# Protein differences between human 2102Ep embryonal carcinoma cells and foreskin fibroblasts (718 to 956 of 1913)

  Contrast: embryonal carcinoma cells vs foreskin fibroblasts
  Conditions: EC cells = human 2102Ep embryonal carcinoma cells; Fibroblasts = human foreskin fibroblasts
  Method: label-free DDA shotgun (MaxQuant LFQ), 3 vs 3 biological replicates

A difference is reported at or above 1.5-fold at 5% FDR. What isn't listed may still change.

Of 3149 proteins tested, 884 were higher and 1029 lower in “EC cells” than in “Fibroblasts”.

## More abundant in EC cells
THUMP domain-containing protein 1 (THUMPD1): 3.2×, 3/3 agree; Lamin-B1 (LMNB1): 3.2×, 3/3 agree; DNA-directed RNA polymerase II subunit RPB2 (POLR2B): 3.2×, 3/3 agree; Tropomyosin alpha-1 chain (TPM1): 3.2×, 3/3 agree; 5'-3' exoribonuclease 2 (XRN2): 3.2×, 3/3 agree; Chromobox protein homolog 1 (CBX1): 3.2×, 3/3 agree; Adenosylhomocysteinase (AHCY): 3.2×, 3/3 agree; Beta-catenin-like protein 1 (CTNNBL1): 3.2×, 3/3 agree; Mitochondrial import inner membrane translocase subunit TIM44 (TIMM44): 3.2×, 3/3 agree; Chromobox protein homolog 3 (CBX3): 3.2×, 3/3 agree; Y-box-binding protein 3 (YBX3): 3.2×, 3/3 agree; N-alpha-acetyltransferase 25, NatB auxiliary subunit (NAA25): 3.2×, 3/3 agree; ELAV-like protein 1 (ELAVL1): 3.1×, 3/3 agree; Fatty acid-binding protein 5 (FABP5): 3.1×, 3/3 agree; Cytosolic acyl coenzyme A thioester hydrolase (ACOT7): 3.1×, 3/3 agree; ADP/ATP translocase 2 (SLC25A5): 3.1×, 3/3 agree; Damage-control phosphatase ARMT1 (ARMT1): 3.1×, 3/3 agree; Casein kinase II subunit beta (CSNK2B): 3×, 3/3 agree; Bystin (BYSL): 3×, 3/3 agree; Ribose-phosphate pyrophosphokinase 1 (PRPS1): 3×, 3/3 agree; DNA topoisomerase 1 (TOP1): 3×, 3/3 agree; Ribonuclease P protein subunit p40 (RPP40): 3×, 3/3 agree; Unconventional myosin-Va (MYO5A): 3×, 3/3 agree; Sorting nexin-5 (SNX5): 3×, 3/3 agree; RNA cytidine acetyltransferase (NAT10): 3×, 3/3 agree.
Exportin-2 (CSE1L): 3×, 3/3 agree; Electrogenic aspartate/glutamate antiporter SLC25A13, mitochondrial (SLC25A13): 3×, 3/3 agree; Heat shock 70 kDa protein 4 (HSPA4): 3×, 3/3 agree; Prefoldin subunit 1 (PFDN1): 3×, 3/3 agree; Pre-mRNA-splicing factor SPF27 (BCAS2): 2.9×, 3/3 agree; Ubiquitin-like domain-containing CTD phosphatase 1 (UBLCP1): 2.9×, 3/3 agree; S-adenosylhomocysteine hydrolase-like protein 1 (AHCYL1): 2.9×, 3/3 agree; FACT complex subunit SPT16 (SUPT16H): 2.9×, 3/3 agree; Triosephosphate isomerase (TPI1): 2.9×, 3/3 agree; Complement component 1 Q subcomponent-binding protein, mitochondrial (C1QBP): 2.9×, 3/3 agree; Heterogeneous nuclear ribonucleoprotein A0 (HNRNPA0): 2.9×, 3/3 agree; Histone deacetylase 1 (HDAC1): 2.9×, 3/3 agree; Nuclear cap-binding protein subunit 1 (NCBP1): 2.9×, 3/3 agree; Pinin (PNN): 2.8×, 3/3 agree; Melanoma-associated antigen D2 (MAGED2): 2.8×, 3/3 agree; Calcyclin-binding protein (CACYBP): 2.8×, 3/3 agree; Microtubule-associated protein RP/EB family member 1 (MAPRE1): 2.8×, 3/3 agree; IST1 homolog (IST1): 2.8×, 3/3 agree; Nucleophosmin (NPM1): 2.8×, 3/3 agree; Nardilysin (NRDC): 2.8×, 3/3 agree; Pre-mRNA-processing factor 6 (PRPF6): 2.8×, 3/3 agree; Heterogeneous nuclear ribonucleoprotein L-like (HNRNPLL): 2.8×, 3/3 agree; Cytotoxic granule associated RNA binding protein TIA1 (TIA1): 2.8×, 3/3 agree; Fragile X messenger ribonucleoprotein 1 (FMR1): 2.8×, 3/3 agree; Protein diaphanous homolog 1 (DIAPH1): 2.7×, 3/3 agree.
Metallothionein-1X (MT1X/MT2A/MT1G): 2.7×, 3/3 agree; RNA-binding protein PNO1 (PNO1): 2.7×, 3/3 agree; Heat shock 70 kDa protein 14 (HSPA14): 2.7×, 3/3 agree; Bifunctional phosphoribosylaminoimidazole carboxylase/phosphoribosylaminoimidazole succinocarboxamide synthetase (PAICS): 2.7×, 3/3 agree; Nascent polypeptide-associated complex subunit alpha (NACA): 2.7×, 3/3 agree; Deoxyuridine 5'-triphosphate nucleotidohydrolase, mitochondrial (DUT): 2.7×, 3/3 agree; FAD synthase (FLAD1): 2.7×, 3/3 agree; Eukaryotic initiation factor 4A-III (EIF4A3): 2.7×, 3/3 agree; Large ribosomal subunit protein eL42 (RPL36A/RPL36AL): 2.7×, 3/3 agree; D-3-phosphoglycerate dehydrogenase (PHGDH): 2.7×, 3/3 agree.

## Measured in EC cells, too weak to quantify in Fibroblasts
Tetratricopeptide repeat protein 4 (TTC4): 3/3 replicates; Growth factor receptor-bound protein 7 (GRB7): 3/3 replicates; Dead end protein homolog 1 (DND1): 3/3 replicates; F-box only protein 2 (FBXO2): 3/3 replicates; U4/U6 small nuclear ribonucleoprotein Prp3 (PRPF3): 3/3 replicates; Scaffold attachment factor B2 (SAFB2): 3/3 replicates; Neuroguidin (NGDN): 3/3 replicates; Probable ATP-dependent RNA helicase DDX52 (DDX52): 3/3 replicates; Disks large homolog 3 (DLG3): 3/3 replicates; Creatine kinase U-type, mitochondrial (CKMT1A): 3/3 replicates.
Methylthioribulose-1-phosphate dehydratase (APIP): 3/3 replicates; Ethanolaminephosphotransferase 1 (SELENOI): 3/3 replicates; 28S rRNA (cytosine-C(5))-methyltransferase (NSUN5): 3/3 replicates; DNA primase large subunit (PRIM2): 3/3 replicates; Mitotic spindle assembly checkpoint protein MAD2A (MAD2L1): 3/3 replicates; Probable ATP-dependent RNA helicase DDX41 (DDX41): 3/3 replicates; Mitochondrial import inner membrane translocase subunit TIM14 (DNAJC19): 3/3 replicates; Protein DDI1 homolog 2 (DDI2): 3/3 replicates; Splicing factor 45 (RBM17): 3/3 replicates; DnaJ homolog subfamily B member 6 (DNAJB6): 3/3 replicates.
Transcriptional repressor p66-alpha (GATAD2A): 3/3 replicates; Integrin-linked kinase-associated serine/threonine phosphatase 2C (ILKAP): 3/3 replicates; Arf-GAP domain and FG repeat-containing protein 1 (AGFG1): 3/3 replicates; Alpha-endosulfine (ENSA): 3/3 replicates; Atlastin-2 (ATL2): 3/3 replicates; NAD-dependent protein deacetylase sirtuin-1 (SIRT1): 3/3 replicates; Peptidyl-prolyl cis-trans isomerase-like 4 (PPIL4): 3/3 replicates; Kinesin-like protein KIF11 (KIF11): 3/3 replicates; BPTF-associated chromatin complex component 1 (BACC1): 3/3 replicates; DNA ligase 3 (LIG3): 3/3 replicates.
CDKN2AIP N-terminal-like protein (CDKN2AIPNL): 3/3 replicates; Protein Hikeshi (HIKESHI): 3/3 replicates; Sphingosine-1-phosphate lyase 1 (SGPL1): 3/3 replicates; Afadin (AFDN): 3/3 replicates; Transcriptional repressor CTCF (CTCF): 3/3 replicates; Ribonucleoside-diphosphate reductase subunit M2 (RRM2): 3/3 replicates; Pre-mRNA-splicing factor 38A (PRPF38A): 3/3 replicates; DNA polymerase alpha subunit B (POLA2): 3/3 replicates; Gamma-taxilin (TXLNG): 3/3 replicates; Exosome complex component RRP4 (EXOSC2): 3/3 replicates.
Recombining binding protein suppressor of hairless (RBPJ): 3/3 replicates; Protein arginine methyltransferase NDUFAF7, mitochondrial (NDUFAF7): 3/3 replicates; 17S U2 SnRNP complex component HTATSF1 (HTATSF1): 3/3 replicates; RNA-binding protein 15 (RBM15): 3/3 replicates; Cyclin-dependent kinase 2 (CDK2): 3/3 replicates; Nucleotide triphosphate diphosphatase NUDT15 (NUDT15): 3/3 replicates; Peroxisomal sarcosine oxidase (PIPOX): 3/3 replicates; RNA helicase aquarius (AQR): 3/3 replicates; U3 small nucleolar RNA-associated protein 6 homolog (UTP6): 3/3 replicates; Protein arginine N-methyltransferase 3 (PRMT3): 3/3 replicates.
Gem-associated protein 4 (GEMIN4): 3/3 replicates; Myeloid leukemia factor 2 (MLF2): 3/3 replicates; Endogenous retrovirus group K member 5 Gag polyprotein (ERVK-5): 3/3 replicates; RNA 3'-terminal phosphate cyclase-like protein (RCL1): 3/3 replicates; Dephospho-CoA kinase domain-containing protein (DCAKD): 3/3 replicates; RNA-binding protein 28 (RBM28): 3/3 replicates; GTPase-activating protein and VPS9 domain-containing protein 1 (GAPVD1): 3/3 replicates; Zinc finger MYM-type protein 3 (ZMYM3): 3/3 replicates; Solute carrier family 12 member 2 (SLC12A2): 3/3 replicates.

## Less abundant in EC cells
Delta-aminolevulinic acid dehydratase (ALAD): 3.9×, 3/3 agree; Annexin A5 (ANXA5): 3.9×, 3/3 agree; Vesicle-trafficking protein SEC22b (SEC22B): 3.9×, 3/3 agree; Cellular retinoic acid-binding protein 2 (CRABP2): 3.8×, 3/3 agree; Early endosome antigen 1 (EEA1): 3.8×, 3/3 agree; Flotillin-2 (FLOT2): 3.8×, 3/3 agree; Myeloid-associated differentiation marker (MYADM): 3.8×, 3/3 agree; ADP-ribosylation factor-like protein 8B (ARL8B): 3.8×, 3/3 agree; Sterol O-acyltransferase 1 (SOAT1): 3.8×, 2/2 agree; HLA class I histocompatibility antigen, C alpha chain (HLA-C): 3.8×, 3/3 agree; Glutathione S-transferase kappa 1 (GSTK1): 3.8×, 3/3 agree; cAMP-dependent protein kinase catalytic subunit beta (PRKACB): 3.7×, 3/3 agree.
Transgelin (TAGLN): 3.7×, 3/3 agree; Dynein light chain Tctex-type 3 (DYNLT3): 3.7×, 2/2 agree; Membrane-associated progesterone receptor component 1 (PGRMC1): 3.6×, 3/3 agree; Rho-related GTP-binding protein RhoG (RHOG): 3.6×, 3/3 agree; 3-hydroxyisobutyrate dehydrogenase, mitochondrial (HIBADH): 3.6×, 3/3 agree; Alpha-adducin (ADD1): 3.5×, 3/3 agree; Extended synaptotagmin-1 (ESYT1): 3.5×, 3/3 agree; Annexin A1 (ANXA1): 3.5×, 3/3 agree; Synaptic vesicle membrane protein VAT-1 homolog (VAT1): 3.5×, 3/3 agree; Ras-related protein Rab-34 (RAB34): 3.5×, 2/2 agree; Guanine nucleotide-binding protein G(q) subunit alpha (GNAQ): 3.5×, 2/2 agree; Talin-2 (TLN2): 3.5×, 2/2 agree.
Transcription factor p65 (RELA): 3.5×, 3/3 agree; GTP:AMP phosphotransferase AK3, mitochondrial (AK3): 3.5×, 3/3 agree; Protein wntless homolog (WLS): 3.5×, 3/3 agree; Actin, alpha cardiac muscle 1 (ACTC1): 3.5×, 3/3 agree; Fumarylacetoacetase (FAH): 3.5×, 3/3 agree; ADP-ribosylation factor-like protein 8A (ARL8A): 3.5×, 2/2 agree; Thymosin beta-4 (TMSB4X): 3.4×, 3/3 agree; Putative protein-lysine deacylase ABHD14B (ABHD14B): 3.4×, 3/3 agree; Selenoprotein M (SELENOM): 3.4×, 3/3 agree; AP-2 complex subunit alpha-2 (AP2A2): 3.4×, 3/3 agree; Lysosome-associated membrane glycoprotein 1 (LAMP1): 3.4×, 3/3 agree; Sorcin (SRI): 3.4×, 3/3 agree.
Protein NDRG1 (NDRG1): 3.3×, 3/3 agree; Lysosomal acid lipase/cholesteryl ester hydrolase (LIPA): 3.3×, 2/2 agree; Protein transport protein Sec24D (SEC24D): 3.3×, 3/3 agree; ERO1-like protein alpha (ERO1A): 3.3×, 3/3 agree; Talin-1 (TLN1): 3.3×, 3/3 agree; Alpha-parvin (PARVA): 3.3×, 3/3 agree; Scaffold protein ILK (ILK): 3.3×, 3/3 agree; Tubulin beta-6 chain (TUBB6): 3.3×, 3/3 agree; Prolyl 4-hydroxylase subunit alpha-2 (P4HA2): 3.3×, 3/3 agree; Proteasome activator complex subunit 1 (PSME1): 3.3×, 3/3 agree; Rho GTPase-activating protein 1 (ARHGAP1): 3.3×, 3/3 agree; Nucleobindin-1 (NUCB1): 3.3×, 3/3 agree.
Myosin regulatory light chain 12A (MYL12A/MYL12B): 3.2×, 3/3 agree; Transmembrane glycoprotein NMB (GPNMB): 3.2×, 3/3 agree; Trophoblast glycoprotein (TPBG): 3.2×, 3/3 agree; Syntaxin-7 (STX7): 3.2×, 3/3 agree; Rho guanine nucleotide exchange factor 7 (ARHGEF7): 3.2×, 3/3 agree; Cytochrome c oxidase subunit 6A1, mitochondrial (COX6A1): 3.2×, 3/3 agree; Vinculin (VCL): 3.2×, 3/3 agree; Dihydropyrimidinase-related protein 2 (DPYSL2): 3.2×, 3/3 agree; Oxaloacetate tautomerase FAHD1, mitochondrial (FAHD1): 3.2×, 3/3 agree; Voltage-gated monoatomic cation channel TMEM109 (TMEM109): 3.2×, 3/3 agree; Collagen alpha-2(VI) chain (COL6A2): 3.1×, 3/3 agree; Transmembrane protein 43 (TMEM43): 3.1×, 3/3 agree.

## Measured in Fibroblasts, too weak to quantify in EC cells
Vacuolar protein sorting-associated protein 11 homolog (VPS11): 3/3 replicates; LRRN4 C-terminal-like protein (LRRN4CL): 3/3 replicates; Epidermal growth factor receptor kinase substrate 8 (EPS8): 3/3 replicates; DnaJ homolog subfamily C member 5 (DNAJC5): 3/3 replicates; Rab11 family-interacting protein 5 (RAB11FIP5): 3/3 replicates; Disks large homolog 1 (DLG1): 3/3 replicates; H(+)/Cl(-) exchange transporter 7 (CLCN7): 3/3 replicates; Ectonucleotide pyrophosphatase/phosphodiesterase family member 1 (ENPP1): 3/3 replicates; Arf-GAP with coiled-coil, ANK repeat and PH domain-containing protein 2 (ACAP2): 3/3 replicates; Torsin-1A (TOR1A): 3/3 replicates; Dual specificity mitogen-activated protein kinase kinase 1 (MAP2K1): 3/3 replicates; NADH dehydrogenase [ubiquinone] 1 alpha subcomplex subunit 11 (NDUFA11): 3/3 replicates; Echinoderm microtubule-associated protein-like 1 (EML1): 3/3 replicates; Lysosomal dipeptide transporter MFSD1 (MFSD1): 3/3 replicates; Nuclear factor 1 X-type (NFIX): 3/3 replicates; COMM domain-containing protein 4 (COMMD4): 3/3 replicates; Collagen alpha-1(XII) chain (COL12A1): 3/3 replicates; Chloride intracellular channel protein 2 (CLIC2): 3/3 replicates; Vacuolar protein sorting-associated protein 16 homolog (VPS16): 3/3 replicates; Endoplasmic reticulum lectin 1 (ERLEC1): 3/3 replicates; Adenosine 3'-phospho 5'-phosphosulfate transporter 1 (SLC35B2): 3/3 replicates; HBS1-like protein (HBS1L): 3/3 replicates; UPF0669 protein C6orf120 (C6orf120): 3/3 replicates; Septin-5 (SEPTIN5): 3/3 replicates.
Myc box-dependent-interacting protein 1 (BIN1): 3/3 replicates; Septin-8 (SEPTIN8): 3/3 replicates; Coiled-coil domain-containing protein 6 (CCDC6): 3/3 replicates; Protein YIPF4 (YIPF4): 3/3 replicates; Platelet-derived growth factor receptor alpha (PDGFRA): 3/3 replicates; Thiopurine S-methyltransferase (TPMT): 3/3 replicates; Mitochondrial pyruvate carrier 2 (MPC2): 3/3 replicates; Calcineurin subunit B type 1 (PPP3R1): 3/3 replicates; Anoctamin-6 (ANO6): 3/3 replicates; Long-chain fatty acid transport protein 1 (SLC27A1): 3/3 replicates; Ribosyldihydronicotinamide dehydrogenase [quinone] (NQO2): 3/3 replicates; Tetratricopeptide repeat protein 38 (TTC38): 3/3 replicates; Beta-1-syntrophin (SNTB1): 3/3 replicates; Very long chain fatty acid elongase 5 (ELOVL5): 3/3 replicates; Solute carrier family 7 member 14 (SLC7A14): 3/3 replicates; Dedicator of cytokinesis protein 5 (DOCK5): 3/3 replicates; Vesicle-associated membrane protein 5 (VAMP5): 3/3 replicates; NAD-dependent protein deacetylase sirtuin-2 (SIRT2): 3/3 replicates; Guanylate-binding protein 2 (GBP2): 3/3 replicates; Short-chain specific acyl-CoA dehydrogenase, mitochondrial (ACADS): 3/3 replicates; Interferon-induced 35 kDa protein (IFI35): 3/3 replicates; ER membrane protein complex subunit 2 (EMC2): 3/3 replicates; Nuclear autoantigen Sp-100 (SP100): 3/3 replicates; Lysophospholipase-like protein 1 (LYPLAL1): 3/3 replicates.
WD repeat-containing protein 11 (WDR11): 3/3 replicates; Endoplasmic reticulum junction formation protein lunapark (LNPK): 3/3 replicates; 3-oxo-5-alpha-steroid 4-dehydrogenase 2 (SRD5A2): 3/3 replicates; UPF0696 protein C11orf68 (C11orf68): 3/3 replicates; Serine hydrolase RBBP9 (RBBP9): 3/3 replicates; Beta-actin-like protein 2 (ACTBL2): 3/3 replicates; Serine incorporator 1 (SERINC1): 3/3 replicates; Transmembrane protein 106B (TMEM106B): 3/3 replicates; Rab GTPase-activating protein 1 (RABGAP1): 3/3 replicates; Cell migration-inducing and hyaluronan-binding protein (CEMIP): 3/3 replicates; NFU1 iron-sulfur cluster scaffold homolog, mitochondrial (NFU1): 3/3 replicates; Exocyst complex component 3 (EXOC3): 3/3 replicates.